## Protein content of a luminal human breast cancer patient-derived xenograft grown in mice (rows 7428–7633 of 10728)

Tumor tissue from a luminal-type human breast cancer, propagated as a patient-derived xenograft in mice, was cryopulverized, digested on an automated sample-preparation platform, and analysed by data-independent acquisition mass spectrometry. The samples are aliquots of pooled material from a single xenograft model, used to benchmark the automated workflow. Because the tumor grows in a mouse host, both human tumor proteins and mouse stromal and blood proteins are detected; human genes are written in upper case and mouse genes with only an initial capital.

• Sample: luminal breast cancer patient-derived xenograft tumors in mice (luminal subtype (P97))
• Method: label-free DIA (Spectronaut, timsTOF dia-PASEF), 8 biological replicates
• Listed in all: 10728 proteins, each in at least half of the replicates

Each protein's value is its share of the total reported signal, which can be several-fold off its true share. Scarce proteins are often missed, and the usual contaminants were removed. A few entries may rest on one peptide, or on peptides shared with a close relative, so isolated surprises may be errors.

| symbol | description | organism | amount (ppm) |
| --- | --- | --- | --- |
| RMI2 | RecQ-mediated genome instability protein 2 | Homo sapiens | 5.4 |
| ERCC6 | Chimeric ERCC6-PGBD3 protein | Homo sapiens | 5.4 |
| MLLT6 | Protein AF-17 | Homo sapiens | 5.4 |
| Tatdn3 | Putative deoxyribonuclease TATDN3 | Mus musculus | 5.4 |
| LDAF1 | Lipid droplet assembly factor 1 | Homo sapiens | 5.4 |
| TCAF2 | TRPM8 channel-associated factor 2 | Homo sapiens | 5.4 |
| TIMELESS | Protein timeless homolog | Homo sapiens | 5.4 |
| TMEM230 | Transmembrane protein 230 | Homo sapiens | 5.4 |
| TDRD3 | Tudor domain-containing protein 3 | Homo sapiens | 5.4 |
| MGAT1 | Alpha-1,3-mannosyl-glycoprotein 2-beta-N-acetylglucosaminyltransferase | Homo sapiens | 5.4 |
| WEE1 | Wee1-like protein kinase | Homo sapiens | 5.4 |
| STK32C | Serine/threonine-protein kinase 32C | Homo sapiens | 5.4 |
| Fyb1 | FYN-binding protein 1 | Mus musculus | 5.4 |
| OR4K3 | Olfactory receptor 4K3 | Homo sapiens | 5.4 |
| MED8 | Mediator of RNA polymerase II transcription subunit 8 | Homo sapiens | 5.4 |
| SLC37A4 | Glucose-6-phosphate exchanger SLC37A4 | Homo sapiens | 5.4 |
| Washc1 | WASH complex subunit 1 | Mus musculus | 5.4 |
| PPTC7 | Protein phosphatase PTC7 homolog | Homo sapiens | 5.4 |
| ATG2B | Autophagy-related protein 2 homolog B | Homo sapiens | 5.4 |
| Lpxn | Leupaxin | Mus musculus | 5.4 |
| Scrn3 | Secernin-3 | Mus musculus | 5.4 |
| LYRM1 | LYR motif-containing protein 1 | Homo sapiens | 5.4 |
| Pofut1 | GDP-fucose protein O-fucosyltransferase 1 | Mus musculus | 5.4 |
| FMN1 | Formin-1 | Homo sapiens | 5.4 |
| Nhp2 | H/ACA ribonucleoprotein complex subunit 2 | Mus musculus | 5.4 |
| ZNF460 | Zinc finger protein 460 | Homo sapiens | 5.4 |
| Dynlt1 | Dynein light chain Tctex-type 1 | Mus musculus | 5.4 |
| BUD23 | 18S rRNA (guanine-N(7))-methyltransferase | Homo sapiens | 5.4 |
| SMIM12 | Small integral membrane protein 12 | Homo sapiens | 5.4 |
| Ecpas | Proteasome adapter and scaffold protein ECM29 | Mus musculus | 5.4 |
| HMSD | Serpin-like protein HMSD | Homo sapiens | 5.4 |
| POLI | DNA polymerase iota | Homo sapiens | 5.4 |
| WDR62 | WD repeat-containing protein 62 | Homo sapiens | 5.4 |
| MACIR | Macrophage immunometabolism regulator | Homo sapiens | 5.4 |
| ZGPAT | Zinc finger CCCH-type with G patch domain-containing protein | Homo sapiens | 5.4 |
| Rad21 | Double-strand-break repair protein rad21 homolog | Mus musculus | 5.4 |
| Ncam1 | Neural cell adhesion molecule 1 | Mus musculus | 5.4 |
| Msra | Mitochondrial peptide methionine sulfoxide reductase | Mus musculus | 5.4 |
| Dennd10 | DENN domain-containing protein 10 | Mus musculus | 5.4 |
| Cstf2 | Cleavage stimulation factor subunit 2 | Mus musculus | 5.4 |
| MOCS1 | Molybdenum cofactor biosynthesis protein 1 | Homo sapiens | 5.4 |
| Ipo5 | Importin-5 | Mus musculus | 5.4 |
| CASP2 | Caspase-2 | Homo sapiens | 5.4 |
| SLC4A2 | Anion exchange protein 2 | Homo sapiens | 5.4 |
| Spag9 | C-Jun-amino-terminal kinase-interacting protein 4 | Mus musculus | 5.4 |
| KIN | DNA/RNA-binding protein KIN17 | Homo sapiens | 5.3 |
| GNB1L | Guanine nucleotide-binding protein subunit beta-like protein 1 | Homo sapiens | 5.3 |
| BORCS7 | BLOC-1-related complex subunit 7 | Homo sapiens | 5.3 |
| CCDC85C | Coiled-coil domain-containing protein 85C | Homo sapiens | 5.3 |
| EYA3 | Protein phosphatase EYA3 | Homo sapiens | 5.3 |
| Sh3bp1 | SH3 domain-binding protein 1 | Mus musculus | 5.3 |
| Lrpprc | Leucine-rich PPR motif-containing protein, mitochondrial | Mus musculus | 5.3 |
| Eif4e | Eukaryotic translation initiation factor 4E | Mus musculus | 5.3 |
| Set | Protein SET | Mus musculus | 5.3 |
| FAM241B | Protein FAM241B | Homo sapiens | 5.3 |
| Sash3 | SAM and SH3 domain-containing protein 3 | Mus musculus | 5.3 |
| Tmx3 | Protein disulfide-isomerase TMX3 | Mus musculus | 5.3 |
| GGA3 | ADP-ribosylation factor-binding protein GGA3 | Homo sapiens | 5.3 |
| Gga2 | ADP-ribosylation factor-binding protein GGA2 | Mus musculus | 5.3 |
| CXCL14 | C-X-C motif chemokine 14 | Homo sapiens | 5.3 |
| Hint2 | Adenosine 5'-monophosphoramidase HINT2 | Mus musculus | 5.3 |
| N4BP3 | NEDD4-binding protein 3 | Homo sapiens | 5.3 |
| Nup214 | Nuclear pore complex protein Nup214 | Mus musculus | 5.3 |
| LYSMD1 | LysM and putative peptidoglycan-binding domain-containing protein 1 | Homo sapiens | 5.3 |
| CCDC125 | Coiled-coil domain-containing protein 125 | Homo sapiens | 5.3 |
| METAP1D | Methionine aminopeptidase 1D, mitochondrial | Homo sapiens | 5.3 |
| HS2ST1 | Heparan sulfate 2-O-sulfotransferase 1 | Homo sapiens | 5.3 |
| LY75 | Lymphocyte antigen 75 | Homo sapiens | 5.3 |
| Cd200 | OX-2 membrane glycoprotein | Mus musculus | 5.3 |
| SLC12A8 | Solute carrier family 12 member 8 | Homo sapiens | 5.3 |
| TRMT10A | tRNA methyltransferase 10 homolog A | Homo sapiens | 5.3 |
| Rasa3 | Ras GTPase-activating protein 3 | Mus musculus | 5.3 |
| IKBIP | Inhibitor of nuclear factor kappa-B kinase-interacting protein | Homo sapiens | 5.3 |
| Dctn1 | Dynactin subunit 1 | Mus musculus | 5.3 |
| GMEB1 | Glucocorticoid modulatory element-binding protein 1 | Homo sapiens | 5.3 |
| Rgs10 | Regulator of G-protein signaling 10 | Mus musculus | 5.3 |
| CAPN13 | Calpain-13 | Homo sapiens | 5.3 |
| IFT22 | Intraflagellar transport protein 22 homolog | Homo sapiens | 5.3 |
| MIEF1 | Mitochondrial ribosome and complex I assembly factor AltMIEF1 | Homo sapiens | 5.3 |
| CFAP36 | Cilia- and flagella-associated protein 36 | Homo sapiens | 5.3 |
| GTF2H5 | General transcription factor IIH subunit 5 | Homo sapiens | 5.3 |
| Prph | Peripherin | Mus musculus | 5.3 |
| Igf2bp2 | Insulin-like growth factor 2 mRNA-binding protein 2 | Mus musculus | 5.3 |
| IL6ST | Interleukin-6 receptor subunit beta | Homo sapiens | 5.3 |
| ZBTB2 | Zinc finger and BTB domain-containing protein 2 | Homo sapiens | 5.3 |
| OSGEPL1 | tRNA N6-adenosine threonylcarbamoyltransferase, mitochondrial | Homo sapiens | 5.3 |
| Rflnb | Refilin-B | Mus musculus | 5.3 |
| SPATA31D1 | Spermatogenesis-associated protein 31D1 | Homo sapiens | 5.3 |
| Ifi35 | Interferon-induced 35 kDa protein homolog | Mus musculus | 5.3 |
| Myo7a | Unconventional myosin-VIIa | Mus musculus | 5.3 |
| Pip4k2a | Phosphatidylinositol 5-phosphate 4-kinase type-2 alpha | Mus musculus | 5.3 |
| PIEZO1 | Piezo-type mechanosensitive ion channel component 1 | Homo sapiens | 5.3 |
| Olfm4 | Olfactomedin-4 | Mus musculus | 5.3 |
| Pol | Retrovirus-related Pol polyprotein | Mus musculus | 5.3 |
| Arhgap31 | Rho GTPase-activating protein 31 | Mus musculus | 5.2 |
| MAST2 | Microtubule-associated serine/threonine-protein kinase 2 | Homo sapiens | 5.2 |
| RANBP6 | Ran-binding protein 6 | Homo sapiens | 5.2 |
| Szt2 | KICSTOR complex protein SZT2 | Mus musculus | 5.2 |
| YEATS2 | YEATS domain-containing protein 2 | Homo sapiens | 5.2 |
| Pgm3 | Phosphoacetylglucosamine mutase | Mus musculus | 5.2 |
| TMEM168 | Transmembrane protein 168 | Homo sapiens | 5.2 |
| Nisch | Nischarin | Mus musculus | 5.2 |
| XYLB | Xylulose kinase | Homo sapiens | 5.2 |
| Arfrp1 | ADP-ribosylation factor-related protein 1 | Mus musculus | 5.2 |
| DCAF10 | DDB1- and CUL4-associated factor 10 | Homo sapiens | 5.2 |
| MED26 | Mediator of RNA polymerase II transcription subunit 26 | Homo sapiens | 5.2 |
| SPATA20 | Spermatogenesis-associated protein 20 | Homo sapiens | 5.2 |
| KAT6A | Histone acetyltransferase KAT6A | Homo sapiens | 5.2 |
| ATXN1L | Ataxin-1-like | Homo sapiens | 5.2 |
| Cenpv | Centromere protein V | Mus musculus | 5.2 |
| PRKAA2 | 5'-AMP-activated protein kinase catalytic subunit alpha-2 | Homo sapiens | 5.2 |
| CCNH | Cyclin-H | Homo sapiens | 5.2 |
| WDR53 | WD repeat-containing protein 53 | Homo sapiens | 5.2 |
| C6orf132 | Uncharacterized protein C6orf132 | Homo sapiens | 5.2 |
| Nln | Neurolysin, mitochondrial | Mus musculus | 5.2 |
| SPA17 | Sperm surface protein Sp17 | Homo sapiens | 5.2 |
| Pitpna | Phosphatidylinositol transfer protein alpha isoform | Mus musculus | 5.2 |
| Ptrh2 | Peptidyl-tRNA hydrolase 2, mitochondrial | Mus musculus | 5.2 |
| Ldhd | Probable D-lactate dehydrogenase, mitochondrial | Mus musculus | 5.2 |
| SNTA1 | Alpha-1-syntrophin | Homo sapiens | 5.2 |
| Loxl2 | Lysyl oxidase homolog 2 | Mus musculus | 5.2 |
| Ubxn4 | UBX domain-containing protein 4 | Mus musculus | 5.2 |
| SURF6 | Surfeit locus protein 6 | Homo sapiens | 5.2 |
| Ctdp1 | RNA polymerase II subunit A C-terminal domain phosphatase | Mus musculus | 5.2 |
| Sema4d | Semaphorin-4D | Mus musculus | 5.2 |
| Gnaq | Guanine nucleotide-binding protein G(q) subunit alpha | Mus musculus | 5.2 |
| Cma1 | Chymase | Mus musculus | 5.2 |
| Ripk3 | Receptor-interacting serine/threonine-protein kinase 3 | Mus musculus | 5.2 |
| Fosl2 | Fos-related antigen 2 | Mus musculus | 5.2 |
| Exoc2 | Exocyst complex component 2 | Mus musculus | 5.2 |
| TEP1 | Telomerase protein component 1 | Homo sapiens | 5.2 |
| BORCS6 | BLOC-1-related complex subunit 6 | Homo sapiens | 5.2 |
| MIS12 | Protein MIS12 homolog | Homo sapiens | 5.2 |
| RAI1 | Retinoic acid-induced protein 1 | Homo sapiens | 5.2 |
| Mycbp | c-Myc-binding protein | Mus musculus | 5.2 |
| Hspb7 | Heat shock protein beta-7 | Mus musculus | 5.2 |
| Cops8 | COP9 signalosome complex subunit 8 | Mus musculus | 5.2 |
| USP6NL | USP6 N-terminal-like protein | Homo sapiens | 5.1 |
| VPS13D | Intermembrane lipid transfer protein VPS13D | Homo sapiens | 5.1 |
| Aldh16a1 | Aldehyde dehydrogenase family 16 member A1 | Mus musculus | 5.1 |
| BRD9 | Bromodomain-containing protein 9 | Homo sapiens | 5.1 |
| TFDP1 | Transcription factor Dp-1 | Homo sapiens | 5.1 |
| COG5 | Conserved oligomeric Golgi complex subunit 5 | Homo sapiens | 5.1 |
| Brat1 | Integrator complex assembly factor BRAT1 | Mus musculus | 5.1 |
| PIBF1 | Progesterone-induced-blocking factor 1 | Homo sapiens | 5.1 |
| Gab2 | GRB2-associated-binding protein 2 | Mus musculus | 5.1 |
| Tsr1 | Pre-rRNA-processing protein TSR1 homolog | Mus musculus | 5.1 |
| IFT74 | Intraflagellar transport protein 74 homolog | Homo sapiens | 5.1 |
| POGLUT1 | Protein O-glucosyltransferase 1 | Homo sapiens | 5.1 |
| STBD1 | Starch-binding domain-containing protein 1 | Homo sapiens | 5.1 |
| Ccdc80 | Coiled-coil domain-containing protein 80 | Mus musculus | 5.1 |
| Mms19 | MMS19 nucleotide excision repair protein homolog | Mus musculus | 5.1 |
| NUDT22 | Uridine diphosphate glucose pyrophosphatase NUDT22 | Homo sapiens | 5.1 |
| JAK1 | Tyrosine-protein kinase JAK1 | Homo sapiens | 5.1 |
| Slirp | SRA stem-loop-interacting RNA-binding protein, mitochondrial | Mus musculus | 5.1 |
| AP3M2 | AP-3 complex subunit mu-2 | Homo sapiens | 5.1 |
| PRMT9 | Protein arginine N-methyltransferase 9 | Homo sapiens | 5.1 |
| ANKLE2 | Ankyrin repeat and LEM domain-containing protein 2 | Homo sapiens | 5.1 |
| Umps | Uridine 5'-monophosphate synthase | Mus musculus | 5.1 |
| Abhd10 | Palmitoyl-protein thioesterase ABHD10, mitochondrial | Mus musculus | 5.1 |
| OPTN | Optineurin | Homo sapiens | 5.1 |
| Eif3l | Eukaryotic translation initiation factor 3 subunit L | Mus musculus | 5.1 |
| Ktn1 | Kinectin | Mus musculus | 5.1 |
| Cog1 | Conserved oligomeric Golgi complex subunit 1 | Mus musculus | 5.1 |
| Q6PIU9 | Uncharacterized protein FLJ45252 homolog | Mus musculus | 5.1 |
| FANCI | Fanconi anemia group I protein | Homo sapiens | 5.1 |
| RIN1 | Ras and Rab interactor 1 | Homo sapiens | 5.1 |
| INPP5K | Inositol polyphosphate 5-phosphatase K | Homo sapiens | 5.1 |
| MICAL1 | [F-actin]-monooxygenase MICAL1 | Homo sapiens | 5.1 |
| Bloc1s3 | Biogenesis of lysosome-related organelles complex 1 subunit 3 | Mus musculus | 5.1 |
| EPM2A | Laforin | Homo sapiens | 5.1 |
| Grwd1 | Glutamate-rich WD repeat-containing protein 1 | Mus musculus | 5.1 |
| PHAF1 | Phagosome assembly factor 1 | Homo sapiens | 5.1 |
| STN1 | CST complex subunit STN1 | Homo sapiens | 5.1 |
| FAM8A1 | Protein FAM8A1 | Homo sapiens | 5.1 |
| CRACDL | CRACD-like protein | Homo sapiens | 5.1 |
| TRNAU1AP | tRNA selenocysteine 1-associated protein 1 | Homo sapiens | 5.1 |
| Chn2 | Beta-chimaerin | Mus musculus | 5.1 |
| NXN | Nucleoredoxin | Homo sapiens | 5 |
| NFX1 | Transcriptional repressor NF-X1 | Homo sapiens | 5 |
| Kcna10 | Potassium voltage-gated channel subfamily A member 10 | Mus musculus | 5 |
| BRI3BP | BRI3-binding protein | Homo sapiens | 5 |
| UTP11 | Probable U3 small nucleolar RNA-associated protein 11 | Homo sapiens | 5 |
| PEX13 | Peroxisomal membrane protein PEX13 | Homo sapiens | 5 |
| MAST4 | Microtubule-associated serine/threonine-protein kinase 4 | Homo sapiens | 5 |
| ASXL2 | Putative Polycomb group protein ASXL2 | Homo sapiens | 5 |
| Cyth4 | Cytohesin-4 | Mus musculus | 5 |
| GRAMD1A | Protein Aster-A | Homo sapiens | 5 |
| Nnt | NAD(P) transhydrogenase, mitochondrial | Mus musculus | 5 |
| DDX11 | ATP-dependent DNA helicase DDX11 | Homo sapiens | 5 |
| ITGA3 | Integrin alpha-3 | Homo sapiens | 5 |
| TUSC2 | Tumor suppressor candidate 2 | Homo sapiens | 5 |
| Hk3 | Hexokinase-3 | Mus musculus | 5 |
| Dok1 | Docking protein 1 | Mus musculus | 5 |
| PABPC5 | Polyadenylate-binding protein 5 | Homo sapiens | 5 |
| NSRP1 | Nuclear speckle splicing regulatory protein 1 | Homo sapiens | 5 |
| GLB1L2 | Beta-galactosidase-1-like protein 2 | Homo sapiens | 5 |
| USP22 | Ubiquitin carboxyl-terminal hydrolase 22 | Homo sapiens | 5 |
| RRAS | Ras-related protein R-Ras | Homo sapiens | 5 |
| Sf3b5 | Splicing factor 3B subunit 5 | Mus musculus | 5 |
| Ppef2 | Serine/threonine-protein phosphatase with EF-hands 2 | Mus musculus | 5 |
| RGPD3 | RanBP2-like and GRIP domain-containing protein 3 | Homo sapiens | 5 |
| PDLIM3 | PDZ and LIM domain protein 3 | Homo sapiens | 5 |
| Slc38a1 | Sodium-coupled neutral amino acid symporter 1 | Mus musculus | 5 |
| Cd63 | CD63 antigen | Mus musculus | 5 |
| OTULIN | Ubiquitin thioesterase otulin | Homo sapiens | 5 |